**cstf1 – Cleavage stimulation factor subunit 1, Danio rerio**

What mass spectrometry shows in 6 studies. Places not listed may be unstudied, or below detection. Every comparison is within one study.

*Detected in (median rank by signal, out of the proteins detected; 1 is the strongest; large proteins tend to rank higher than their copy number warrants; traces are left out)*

PAC2 cells: #2000 of 6400 (1 study)
atrium: #2400 of 5300 (1 study)
larval trunk: #2500 of 5700 (1 study)
embryo: #2100 of 3800 (1 study)
ventricle: #2600 of 5000 (1 study)
sperm: #2800 of 4700 (1 study)
liver: #3400 of 5200 (1 study)